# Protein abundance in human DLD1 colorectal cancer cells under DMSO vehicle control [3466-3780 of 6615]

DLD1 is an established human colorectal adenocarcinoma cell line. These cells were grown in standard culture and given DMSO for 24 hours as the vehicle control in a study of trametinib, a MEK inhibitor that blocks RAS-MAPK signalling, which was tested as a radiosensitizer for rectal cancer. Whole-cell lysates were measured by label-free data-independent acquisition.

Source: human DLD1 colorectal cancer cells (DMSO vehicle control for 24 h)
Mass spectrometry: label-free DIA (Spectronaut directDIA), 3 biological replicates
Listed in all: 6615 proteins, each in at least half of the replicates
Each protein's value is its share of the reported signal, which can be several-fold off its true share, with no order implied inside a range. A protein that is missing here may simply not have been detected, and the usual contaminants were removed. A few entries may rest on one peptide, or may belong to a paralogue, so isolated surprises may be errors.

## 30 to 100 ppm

ABHD12
ABHD16A
ABR
ABT1
ACOT11
ACSF2
ADA
ADAM5
ADPRS
AFG2A
AFG2B
AGTRAP
ALG10/ALG10B
ALG11
AMDHD2
AMPD3
ANLN
APOBEC3F
APPL1
ARID3A
ARMC10
ASF1A
ATP11B
ATP5F1D
ATP6V0A1
BBX
BCL2L13
BCR
BLMH
BUD23
CBL
CCDC134
CCDC50
CCDC97
CCN1
CCNL2
CCNT1
CCZ1B/CCZ1
CDC40
CDC73
CDCA2
CEMIP2
CERS2
CHID1
CHPF
CKS2
CLNS1A
CMSS1
CNOT10
CNOT7
COBLL1
CREBBP
CUX1
CYP4F2
DCAF1
DDTL/DDT
DDX55
DHRS11
DICER1
DLG3
DMXL1
DOCK1
DOK1
DVL2
EPB41L4B
ERCC6L
EREG
EXD2
FAM114A2
FAM169A
FAM83B
FBXO7
FGD4
FHIP2A
FIS1
FRMD8
GABPA
GATAD2B
GCH1
GINS2
GIT2
GOLM2
GOLT1B
GPAT4
GPATCH4
GPC1
GPX8
GTF2E2
GUF1
H7C417 – CRAL-TRIO domain-containing protein
HEATR6
HECTD3
HID1
HMCES
HS1BP3
HSDL1
HSP90AA4P
HSPA6
INAVA
INPP4B
INPPL1
INTS8
IRF2BPL
ITCH
IWS1
JAGN1
KAT7
KDM2A
L2HGDH
LAMTOR1
LEF1
LGALS8
LIMD1
LMAN2L
LRRC41
LRRC8A
LRRFIP2
MAN2B1
MARCHF5
MAVS
MBD3
MCU
MED24
MED27
METTL15
METTL16
MKNK1
MKRN2
MMGT1
MPHOSPH8
MPI
MPZL1
MRPL10
MRPL55
MRPS15
MRPS2
MRPS25
MTA3
MTARC1
MTUS1
NADK2
NAXD
NDUFA1
NDUFB1
NDUFS5
NEK6
NFIA
NFIB
NFX1
NFXL1
NME3
NOP10
NRM
NUDT1
NUDT9
OAS1
OGFR
OSBPL10
OSBPL8
OVCA2
PAK1IP1
PALS1
PBDC1
PCYOX1L
PDCD2L
PDE4DIP
PEX10
PEX11B
PEX3
PFDN4
PFDN6
PHF23
PHF6
PHKA1
PHRF1
PITHD1
PLPP1
PLSCR1
POLR3B
PPIC
PPM1A
PRAF2
PRKACA
PRKAR1B
PRORP
PRPF39
PRPSAP1
PSME3IP1
PUS10
PVR
QRICH1
RAB20
RARS2
RBM17
RBM42
RBM6
RBMS2
RDH13
REEP4
RIGI
RIOK1
RLIG1
RNGTT
RPAP2
RPF1
RPIA
RPS19BP1
RSRC1
RTF2
RUNX2
S100A14
SAMHD1
SENP3
SH3BGRL
SHC1
SHROOM2
SIGIRR
SLC27A4
SLC5A6
SMAP2
SMN1
SNX17
SOS1
SP100
SPATS2L
SPECC1
SPEN
SPG7
SPRYD7
STARD3NL
STAT2
STBD1
STK11IP
STK39
STX10
STXBP6
SUPV3L1
TARS3
TBC1D13
TBPL1
TCEAL4
TCF25
TFB2M
TGFBI
THEM6
THOC3
TIMM21
TLE3
TMEM205
TMF1
TMUB1
TNRC6B
TRAPPC1
TRAPPC5
TRMU
TTI1
TTK
TXNDC12
TXNDC9
UAP1
UBE3C
UBLCP1
UHRF2
UNC119B
UPF2
USP19
VPS33B
VPS41
VPS54
VSNL1
WDR4
WDR43
WDR48
WRAP53
XPC
YIPF5
YTHDC1
ZFP91
ZNF330

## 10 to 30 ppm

AK4
CENPB
CUTC
CYB5R1
DNAJB6
DNAJC1
EIF4E2
ELOF1
EXOC8
FRAS1
GGT1
KIF1C
KMT2A
LTV1
MAB21L4
MAP1LC3B2/MAP1LC3B
NDUFB5
NEDD4
NEU1
NMRAL1
ODR4
PNPLA2
POLR2G
PTRHD1
RNASEH2C
RRAS
SPATA20
SYPL1
THOC7
TMA16
TMEM128
TRMT11
TXLNG
UNC119
VPS11
ZMYM1